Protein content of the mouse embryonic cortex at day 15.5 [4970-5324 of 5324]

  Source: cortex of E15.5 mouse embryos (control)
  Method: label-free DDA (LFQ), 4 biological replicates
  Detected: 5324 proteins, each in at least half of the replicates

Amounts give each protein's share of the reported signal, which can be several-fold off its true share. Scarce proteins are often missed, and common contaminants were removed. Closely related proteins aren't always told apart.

Rank,Gene,Protein name,Amount (ppm)
4970,Xpo6,Exportin-6,8.6
4971,Chek1,Serine/threonine-protein kinase Chk1,8.6
4972,Lpgat1,Acyl-CoA:lysophosphatidylglycerol acyltransferase 1,8.6
4973,Chaf1b,Chromatin assembly factor 1 subunit B,8.5
4974,Mtss2,Protein MTSS 2,8.5
4975,Ppcs,Phosphopantothenate--cysteine ligase,8.5
4976,Ano8,Anoctamin-8,8.5
4977,Arhgef18,Rho guanine nucleotide exchange factor 18,8.5
4978,Ankzf1,tRNA endonuclease ANKZF1,8.5
4979,Ypel5,Protein yippee-like 5,8.5
4980,Yeats2,YEATS domain-containing protein 2,8.5
4981,Shprh,E3 ubiquitin-protein ligase SHPRH,8.5
4982,Sh3pxd2a,SH3 and PX domain-containing protein 2A,8.5
4983,Nfkbib,NF-kappa-B inhibitor beta,8.5
4984,Pus1,Pseudouridylate synthase 1 homolog,8.4
4985,Nap1l5,Nucleosome assembly protein 1-like 5,8.4
4986,Fer,Tyrosine-protein kinase Fer,8.4
4987,Eef2k,Eukaryotic elongation factor 2 kinase,8.4
4988,Slbp,Histone RNA hairpin-binding protein,8.4
4989,Fgfr3,Fibroblast growth factor receptor 3,8.4
4990,Spg7,Mitochondrial inner membrane m-AAA protease component paraplegin,8.4
4991,E2f4,Transcription factor E2F4,8.4
4992,Rpp38,Ribonuclease P protein subunit p38,8.4
4993,Ercc3,General transcription and DNA repair factor IIH helicase/translocase subunit XPB,8.3
4994,Cdr2l,Cerebellar degeneration-related protein 2-like,8.3
4995,Ralgps1,Ras-specific guanine nucleotide-releasing factor RalGPS1,8.3
4996,Nell2,Protein kinase C-binding protein NELL2,8.3
4997,Kctd4,BTB/POZ domain-containing protein KCTD4,8.3
4998,B3galt6,"Beta-1,3-galactosyltransferase 6",8.3
4999,Nop10,H/ACA ribonucleoprotein complex subunit 3,8.3
5000,Washc1,WASH complex subunit 1,8.3
5001,Gale,UDP-glucose 4-epimerase,8.3
5002,Gsn,Gelsolin,8.3
5003,Extl3,Exostosin-like 3,8.2
5004,Mmab,Corrinoid adenosyltransferase MMAB,8.2
5005,Mapk8ip1,C-Jun-amino-terminal kinase-interacting protein 1,8.2
5006,Pithd1,PITH domain-containing protein 1,8.2
5007,Rph3a,Rabphilin-3A,8.2
5008,Q8VE95,UPF0598 protein C8orf82 homolog,8.2
5009,Etv6,Transcription factor ETV6,8.2
5010,Pdk1,"[Pyruvate dehydrogenase (acetyl-transferring)] kinase isozyme 1, mitochondrial",8.2
5011,Higd2a,HIG1 domain family member 2A,8.2
5012,Cdh6,Cadherin-6,8.2
5013,Utp14a,U3 small nucleolar RNA-associated protein 14 homolog A,8.2
5014,Ca14,Carbonic anhydrase 14,8.2
5015,Racgap1,Rac GTPase-activating protein 1,8.2
5016,Gc,Vitamin D-binding protein,8.1
5017,Lct,Lactase/phlorizin hydrolase,8.1
5018,Wdr81,WD repeat-containing protein 81,8.1
5019,Ccdc91,Coiled-coil domain-containing protein 91,8.1
5020,Pde4d,"3',5'-cyclic-AMP phosphodiesterase 4D",8.1
5021,Ighg1,Ig gamma-1 chain C region secreted form,8.1
5022,Rb1,Retinoblastoma-associated protein,8.1
5023,Hdhd3,Haloacid dehalogenase-like hydrolase domain-containing protein 3,8.1
5024,Tmtc3,Protein O-mannosyl-transferase TMTC3,8
5025,Lpp,Lipoma-preferred partner homolog,8
5026,Fbxl15,F-box/LRR-repeat protein 15,8
5027,Plcd1,"1-phosphatidylinositol 4,5-bisphosphate phosphodiesterase delta-1",8
5028,Ccdc28b,Coiled-coil domain-containing protein 28B,8
5029,Ttyh1,Protein tweety homolog 1,8
5030,Adgrl2,Adhesion G protein-coupled receptor L2,7.9
5031,Sh3bp4,SH3 domain-binding protein 4,7.9
5032,Notch2,Neurogenic locus notch homolog protein 2,7.9
5033,Erich1,Glutamate rich 1,7.9
5034,Acox3,Peroxisomal acyl-coenzyme A oxidase 3,7.9
5035,Fyttd1,UAP56-interacting factor,7.9
5036,Las1l,Ribosomal biogenesis protein LAS1L,7.9
5037,Rictor,Rapamycin-insensitive companion of mTOR,7.9
5038,Dmrta2,Doublesex- and mab-3-related transcription factor A2,7.9
5039,Wdr44,WD repeat-containing protein 44,7.9
5040,Spg21,Maspardin,7.9
5041,Galnt17,Polypeptide N-acetylgalactosaminyltransferase 17,7.8
5042,Ccdc177,Coiled-coil domain-containing protein 177,7.8
5043,Arl10,ADP-ribosylation factor-like protein 10,7.8
5044,Taf5l,TAF5-like RNA polymerase II p300/CBP-associated factor-associated factor 65 kDa subunit 5L,7.8
5045,Bicra,BRD4-interacting chromatin-remodeling complex-associated protein,7.8
5046,Pcdh8,Protocadherin-8,7.8
5047,Exoc6,Exocyst complex component 6,7.8
5048,Ggct,Gamma-glutamylcyclotransferase,7.8
5049,Sik3,Serine/threonine-protein kinase SIK3,7.8
5050,Arhgap18,Rho GTPase-activating protein 18,7.7
5051,Fgfr1,Fibroblast growth factor receptor 1,7.7
5052,Haus3,HAUS augmin-like complex subunit 3,7.7
5053,Rrp1b,Ribosomal RNA processing protein 1 homolog B,7.7
5054,Setbp1,SET-binding protein,7.7
5055,Slmap,Sarcolemmal membrane-associated protein,7.7
5056,Bmpr2,Bone morphogenetic protein receptor type-2,7.6
5057,Eif2ak4,eIF-2-alpha kinase GCN2,7.6
5058,Ciz1,CDKN1A interacting zinc finger protein 1,7.6
5059,Slc38a2,Sodium-coupled neutral amino acid symporter 2,7.5
5060,Rnf5,E3 ubiquitin-protein ligase RNF5,7.5
5061,Tpbg,Trophoblast glycoprotein,7.5
5062,Hspa2,Heat shock-related 70 kDa protein 2,7.5
5063,Sass6,Spindle assembly abnormal protein 6 homolog,7.5
5064,Fbh1,F-box DNA helicase 1,7.5
5065,Stx4,Syntaxin-4,7.5
5066,Sephs2,"Selenide, water dikinase 2",7.5
5067,1700025G04Rik,Uncharacterized protein C1orf21 homolog,7.5
5068,Osbpl6,Oxysterol-binding protein-related protein 6,7.5
5069,Clstn2,Calsyntenin-2,7.5
5070,Erf,ETS domain-containing transcription factor ERF,7.5
5071,Dpf3,Zinc finger protein DPF3,7.4
5072,Cd2ap,CD2-associated protein,7.4
5073,Oplah,5-oxoprolinase,7.4
5074,Pclaf,PCNA-associated factor,7.4
5075,Znhit2,Zinc finger HIT domain-containing protein 2,7.4
5076,Sun1,SUN domain-containing protein 1,7.4
5077,Paip2b,Polyadenylate-binding protein-interacting protein 2B,7.4
5078,Zc4h2,Zinc finger C4H2 domain-containing protein,7.3
5079,Ercc1,DNA excision repair protein ERCC-1,7.3
5080,Mark4,MAP/microtubule affinity-regulating kinase 4,7.3
5081,Mgrn1/Rnf157,E3 ubiquitin-protein ligase MGRN1,7.3
5082,Cnp,"2',3'-cyclic-nucleotide 3'-phosphodiesterase",7.3
5083,Steep1,STING ER exit protein,7.3
5084,Isca1,"Iron-sulfur cluster assembly 1 homolog, mitochondrial",7.2
5085,Dnaaf2,Protein kintoun,7.2
5086,Cdkn2c,Cyclin-dependent kinase 4 inhibitor C,7.2
5087,Ntn1,Netrin-1,7.2
5088,Dock1,Dedicator of cytokinesis protein 1,7.2
5089,Nqo2,Ribosyldihydronicotinamide dehydrogenase [quinone],7.2
5090,Trmu,Mitochondrial tRNA-specific 2-thiouridylase 1,7.2
5091,Cwc25,Pre-mRNA-splicing factor CWC25 homolog,7.2
5092,Nopchap1,NOP protein chaperone 1,7.2
5093,Fabp3,"Fatty acid-binding protein, heart",7.2
5094,Abl1,Tyrosine-protein kinase ABL1,7.2
5095,Smg7,Nonsense-mediated mRNA decay factor SMG7,7.1
5096,Sparc,SPARC,7.1
5097,Pop4,Ribonuclease P protein subunit p29,7.1
5098,Ostf1,Osteoclast-stimulating factor 1,7.1
5099,Utp25,U3 small nucleolar RNA-associated protein 25 homolog,7.1
5100,Arfrp1,ADP-ribosylation factor-related protein 1,7.1
5101,Znhit3,Zinc finger HIT domain-containing protein 3,7.1
5102,Tbc1d1,TBC1 domain family member 1,7
5103,Lin54,Protein lin-54 homolog,7
5104,Lhx2,LIM/homeobox protein Lhx2,7
5105,Dop1b,Protein DOP1B,6.9
5106,Rps19bp1,Active regulator of SIRT1,6.9
5107,Anapc10,Anaphase-promoting complex subunit 10,6.9
5108,Coa6,Cytochrome c oxidase assembly factor 6 homolog,6.9
5109,Scd2/Scd3/Scd1,Stearoyl-CoA desaturase 2,6.9
5110,2700097O09Rik,RIKEN cDNA 2700097O09 gene,6.9
5111,Pmf1,Polyamine-modulated factor 1,6.9
5112,Armcx3,Armadillo repeat-containing X-linked protein 3,6.8
5113,Pir,Pirin,6.8
5114,Phf12,PHD finger protein 12,6.8
5115,Q5EBG8,Uncharacterized protein C1orf50 homolog,6.8
5116,Grpel2,"GrpE protein homolog 2, mitochondrial",6.8
5117,Med28,Mediator of RNA polymerase II transcription subunit 28,6.8
5118,Celf5,"CUGBP, Elav-like family member 5",6.8
5119,Fadd,FAS-associated death domain protein,6.7
5120,Nid2,Nidogen-2,6.7
5121,Cachd1,VWFA and cache domain-containing protein 1,6.7
5122,Ndrg4,Protein NDRG4,6.7
5123,Smg5,Nonsense-mediated mRNA decay factor SMG5,6.7
5124,Lmna,Prelamin-A/C,6.6
5125,Cdk5rap2,CDK5 regulatory subunit-associated protein 2,6.6
5126,Znf593,Zinc finger protein 593,6.6
5127,Erbin,Erbin,6.6
5128,Mrps18c,Small ribosomal subunit protein bS18m,6.6
5129,Fezf2,Fez family zinc finger protein 2,6.6
5130,Mcf2l,Guanine nucleotide exchange factor DBS,6.6
5131,Nipbl,Nipped-B-like protein,6.5
5132,Vps37a,Vacuolar protein sorting-associated protein 37A,6.5
5133,Q5XFZ0,UPF0711 protein C18orf21 homolog,6.5
5134,Fbxo6,F-box only protein 6,6.5
5135,Pik3r4,Phosphoinositide 3-kinase regulatory subunit 4,6.5
5136,Abcg2,Broad substrate specificity ATP-binding cassette transporter ABCG2,6.5
5137,Megf10,Multiple epidermal growth factor-like domains protein 10,6.5
5138,Yipf3,Protein YIPF3,6.5
5139,Gorab,RAB6-interacting golgin,6.5
5140,Pdpr,"Pyruvate dehydrogenase phosphatase regulatory subunit, mitochondrial",6.5
5141,Ddx52,Probable ATP-dependent RNA helicase DDX52,6.4
5142,Caskin1,Caskin-1,6.4
5143,Wdr89,WD repeat-containing protein 89,6.4
5144,Ltv1,Protein LTV1 homolog,6.4
5145,Uimc1,BRCA1-A complex subunit RAP80,6.4
5146,Znf281,Zinc finger protein 281,6.4
5147,Asap1,"Arf-GAP with SH3 domain, ANK repeat and PH domain-containing protein 1",6.3
5148,Rusf1,RUS family member 1,6.3
5149,Supt16h,FACT complex subunit SPT16,6.3
5150,Bloc1s5,Biogenesis of lysosome-related organelles complex 1 subunit 5,6.3
5151,Tmem63b,Mechanosensitive cation channel TMEM63B,6.3
5152,Plod1,"Procollagen-lysine,2-oxoglutarate 5-dioxygenase 1",6.3
5153,Fstl1,Follistatin-related protein 1,6.3
5154,Rasef,Ras and EF-hand domain-containing protein homolog,6.3
5155,Tbp/Tbpl2,TATA-box-binding protein,6.2
5156,Usp34,Ubiquitin carboxyl-terminal hydrolase 34,6.2
5157,Nacc1,Nucleus accumbens-associated protein 1,6.2
5158,Cul7,Cullin-7,6.2
5159,Ccdc174,Coiled-coil domain-containing protein 174,6.2
5160,Haus4,HAUS augmin-like complex subunit 4,6.2
5161,Ncoa5,Nuclear receptor coactivator 5,6.2
5162,Txnrd3,Thioredoxin reductase 3,6.1
5163,Rnd3,Rho-related GTP-binding protein RhoE,6.1
5164,Srebf2,Sterol regulatory element-binding protein 2,6
5165,Mtmr14,"Phosphatidylinositol-3,5-bisphosphate 3-phosphatase MTMR14",6
5166,Maf1,Repressor of RNA polymerase III transcription MAF1 homolog,6
5167,Ahnak2,AHNAK nucleoprotein 2,6
5168,Sdf4,45 kDa calcium-binding protein,6
5169,Q8BGC1,UPF0489 protein C5orf22 homolog,6
5170,Snx4,Sorting nexin-4,5.9
5171,Smc5,Structural maintenance of chromosomes protein 5,5.9
5172,Tspan31,Tetraspanin-31,5.9
5173,Nrp2,Neuropilin-2,5.9
5174,Brd7,Bromodomain-containing protein 7,5.9
5175,Psd,PH and SEC7 domain-containing protein 1,5.9
5176,Syf2,Pre-mRNA-splicing factor SYF2,5.9
5177,Smg6,Telomerase-binding protein EST1A,5.8
5178,Kiaa1671,Uncharacterized protein KIAA1671,5.8
5179,Crtc3,CREB-regulated transcription coactivator 3,5.8
5180,Sapcd2,Suppressor APC domain-containing protein 2,5.7
5181,Dmwd,Dystrophia myotonica WD repeat-containing protein,5.7
5182,Atp6ap1,V-type proton ATPase subunit S1,5.7
5183,Katnb1,Katanin p80 WD40 repeat-containing subunit B1,5.7
5184,Zfc3h1,"Zinc finger, C3H1-type containing",5.6
5185,Dock4,Dedicator of cytokinesis protein 4,5.6
5186,Med7,Mediator of RNA polymerase II transcription subunit 7,5.6
5187,Zfand2b,AN1-type zinc finger protein 2B,5.6
5188,Alpl,"Alkaline phosphatase, tissue-nonspecific isozyme",5.6
5189,Xpot,Exportin-T,5.5
5190,Polr1a,DNA-directed RNA polymerase I subunit RPA1,5.5
5191,Slc25a24,Mitochondrial adenyl nucleotide antiporter SLC25A24,5.5
5192,Gabarapl1,Gamma-aminobutyric acid receptor-associated protein-like 1,5.5
5193,Pkig,cAMP-dependent protein kinase inhibitor gamma,5.5
5194,Sorbs3,Vinexin,5.4
5195,Snx30,Sorting nexin-30,5.4
5196,Nherf2,Na(+)/H(+) exchange regulatory cofactor NHE-RF2,5.3
5197,Tubb6,Tubulin beta-6 chain,5.3
5198,S100a13,Protein S100-A13,5.3
5199,Casp6,Caspase-6,5.3
5200,Traf4,TNF receptor-associated factor 4,5.3
5201,Dcaf11,DDB1- and CUL4-associated factor 11,5.2
5202,Kif23,Kinesin-like protein KIF23,5.2
5203,Dock9,Dedicator of cytokinesis protein 9,5.2
5204,Knop1,Lysine-rich nucleolar protein 1,5.1
5205,Prrt2,Proline-rich transmembrane protein 2,5.1
5206,Lrp4,Low-density lipoprotein receptor-related protein 4,5.1
5207,Cspg4,Chondroitin sulfate proteoglycan 4,5
5208,Rgl2,Ral guanine nucleotide dissociation stimulator-like 2,5
5209,Cc2d1a,Coiled-coil and C2 domain-containing protein 1A,5
5210,Micu2,"Calcium uptake protein 2, mitochondrial",5
5211,Top2b/Top2a,DNA topoisomerase 2-beta,4.9
5212,Rnasel,2-5A-dependent ribonuclease,4.9
5213,Zfp451,Zfp451 protein,4.9
5214,Phkg2,"Phosphorylase b kinase gamma catalytic chain, liver/testis isoform",4.9
5215,Hsd17b7,3-keto-steroid reductase/17-beta-hydroxysteroid dehydrogenase 7,4.9
5216,Timm21,Mitochondrial import inner membrane translocase subunit Tim21,4.8
5217,Cc2d1b,Coiled-coil and C2 domain-containing protein 1B,4.8
5218,Pex13,Peroxisomal membrane protein PEX13,4.8
5219,Tro,Melanoma-associated antigen D1,4.7
5220,Lama4,Laminin subunit alpha-4,4.7
5221,Pde10a,"cAMP and cAMP-inhibited cGMP 3',5'-cyclic phosphodiesterase 10A",4.7
5222,Gemin2,Gem-associated protein 2,4.7
5223,Hydin,Hydrocephalus-inducing protein,4.6
5224,Trak1,Trafficking kinesin-binding protein 1,4.6
5225,Kat2a,Histone acetyltransferase KAT2A,4.6
5226,Atp8a1,Phospholipid-transporting ATPase IA,4.6
5227,Pank4,4'-phosphopantetheine phosphatase,4.6
5228,Pfkp,"ATP-dependent 6-phosphofructokinase, platelet type",4.5
5229,Cth,Cystathionine gamma-lyase,4.5
5230,Lsg1,Large subunit GTPase 1 homolog,4.5
5231,Pdlim7,PDZ and LIM domain protein 7,4.5
5232,Kmt2d,Histone-lysine N-methyltransferase 2D,4.4
5233,Gli3,Transcriptional activator GLI3,4.4
5234,Ireb2,Iron-responsive element-binding protein 2,4.4
5235,Borcs5,BLOC-1-related complex subunit 5,4.4
5236,Kiaa0319l,Dyslexia-associated protein KIAA0319-like protein,4.4
5237,Pop7,Ribonuclease P protein subunit p20,4.3
5238,Ncbp2as2,Ncbp2 antisense 2 (head to head),4.3
5239,Arhgdib,Rho GDP-dissociation inhibitor 2,4.3
5240,Ptbp3,Polypyrimidine tract-binding protein 3,4.3
5241,Smc6,Structural maintenance of chromosomes protein 6,4.3
5242,Xrcc4,DNA repair protein XRCC4,4.3
5243,Dlgap5,Disks large-associated protein 5,4.3
5244,Maob,Amine oxidase [flavin-containing] B,4.1
5245,Dync2i2,Cytoplasmic dynein 2 intermediate chain 2,4.1
5246,Nos1ap,Carboxyl-terminal PDZ ligand of neuronal nitric oxide synthase protein,4.1
5247,Polr2d,DNA-directed RNA polymerase II subunit RPB4,4.1
5248,Klhl29,Kelch-like protein 29,4.1
5249,Sinhcaf,SIN3-HDAC complex-associated factor,4.1
5250,Mdga1,MAM domain-containing glycosylphosphatidylinositol anchor protein 1,4.1
5251,Tubgcp6,Gamma-tubulin complex component 6,4.1
5252,Snn,Stannin,4.1
5253,Cbs,Cystathionine beta-synthase,4
5254,Stmn4,Stathmin-4,4
5255,Cd44,CD44 antigen,4
5256,Rbl1,Retinoblastoma-like protein 1,3.9
5257,Ehd3,EH domain-containing protein 3,3.9
5258,Txndc16,Thioredoxin domain-containing protein 16,3.8
5259,Dph1,2-(3-amino-3-carboxypropyl)histidine synthase subunit 1,3.8
5260,Tyw1,S-adenosyl-L-methionine-dependent tRNA 4-demethylwyosine synthase TYW1,3.8
5261,Agfg2,Arf-GAP domain and FG repeat-containing protein 2,3.8
5262,Hltf,Helicase-like transcription factor,3.8
5263,Hmg20b,SWI/SNF-related matrix-associated actin-dependent regulator of chromatin subfamily E member 1-related,3.8
5264,Serpinf2,Alpha-2-antiplasmin,3.8
5265,Tdh,"L-threonine 3-dehydrogenase, mitochondrial",3.8
5266,Galnt7,N-acetylgalactosaminyltransferase 7,3.7
5267,Rem2,GTP-binding protein REM 2,3.7
5268,Ccnt2,Cyclin-T2,3.7
5269,Cnn2,Calponin-2,3.7
5270,Ifitm2,Interferon-induced transmembrane protein 2,3.7
5271,Galnt1,Polypeptide N-acetylgalactosaminyltransferase 1,3.6
5272,Chtf18,Chromosome transmission fidelity protein 18 homolog,3.6
5273,Bckdk,Branched-chain alpha-ketoacid dehydrogenase kinase,3.5
5274,Wnt7b,Protein Wnt-7b,3.4
5275,Anapc13,Anaphase-promoting complex subunit 13,3.3
5276,Mbtd1,MBT domain-containing protein 1,3.2
5277,Commd4,COMM domain-containing protein 4,3.2
5278,Kxd1,KxDL motif-containing protein 1,3.2
5279,Arl6ip6,ADP-ribosylation factor-like protein 6-interacting protein 6,3.2
5280,Map2k5,Dual specificity mitogen-activated protein kinase kinase 5,3.2
5281,Fn1,Fibronectin,3.2
5282,Ahnak,AHNAK nucleoprotein,3.1
5283,Taf5,Transcription initiation factor TFIID subunit 5,3.1
5284,Nsmce1,Non-structural maintenance of chromosomes element 1 homolog,3.1
5285,Cacna1a,Voltage-dependent P/Q-type calcium channel subunit alpha-1A,3.1
5286,Ndc80,Kinetochore protein NDC80 homolog,2.9
5287,Bcat2,"Branched-chain-amino-acid aminotransferase, mitochondrial",2.9
5288,Crbn,Protein cereblon,2.9
5289,Scly,Selenocysteine lyase,2.9
5290,Sh3bp5l,SH3 domain-binding protein 5-like,2.9
5291,Ppp1r13b,Apoptosis-stimulating of p53 protein 1,2.9
5292,Ulk3,Serine/threonine-protein kinase ULK3,2.9
5293,Pou5f1,"POU domain, class 5, transcription factor 1",2.9
5294,Neurl4,Neuralized-like protein 4,2.8
5295,Rlim,E3 ubiquitin-protein ligase RLIM,2.8
5296,Hexb,Beta-hexosaminidase subunit beta,2.8
5297,Sh2b2,SH2B adapter protein 2,2.8
5298,Zfand3,AN1-type zinc finger protein 3,2.8
5299,Cep295,Centrosomal protein of 295 kDa,2.8
5300,Zhx3,Zinc fingers and homeoboxes protein 3,2.8
5301,Tspyl4,Testis-specific Y-encoded-like protein 4,2.7
5302,Gusb,Beta-glucuronidase,2.7
5303,Atp2b4,Plasma membrane calcium-transporting ATPase 4,2.6
5304,Pank2/Pank3/Pank1,"Pantothenate kinase 2, mitochondrial",2.5
5305,Mars2,"Methionine--tRNA ligase, mitochondrial",2.5
5306,Fkbp10,Peptidyl-prolyl cis-trans isomerase FKBP10,2.5
5307,Mrc2,C-type mannose receptor 2,2.5
5308,Helb,DNA helicase B,2.5
5309,Esyt2,Extended synaptotagmin-2,2.5
5310,Mblac2,Acyl-coenzyme A thioesterase MBLAC2,2.4
5311,Slc25a17,Peroxisomal membrane protein PMP34,2.4
5312,Slc27a3,Long-chain fatty acid transport protein 3,2.4
5313,Lamc1,Laminin subunit gamma-1,2.3
5314,Pcnt,Pericentrin,2.3
5315,Taf1,Transcription initiation factor TFIID subunit 1,2.2
5316,Nfx1,Transcriptional repressor NF-X1,2.2
5317,Cdh5,Cadherin-5,2.2
5318,Supt7l,STAGA complex 65 subunit gamma,1.9
5319,Slc2a3,"Solute carrier family 2, facilitated glucose transporter member 3",1.9
5320,Stxbp5,Syntaxin-binding protein 5,1.8
5321,Wdr35,WD repeat-containing protein 35,1.7
5322,Tppp3,Tubulin polymerization-promoting protein family member 3,1.4
5323,Sptbn5,"Spectrin beta, non-erythrocytic 5",1.3
5324,Fah,Fumarylacetoacetase,0.46